HexCer 40:0;O4

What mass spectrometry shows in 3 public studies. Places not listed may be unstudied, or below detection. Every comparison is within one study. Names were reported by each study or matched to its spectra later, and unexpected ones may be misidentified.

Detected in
* skeletal muscle (Danio rerio)  1 study
* tongue (Homo sapiens)  1 study
* blood serum (Rattus norvegicus)  1 study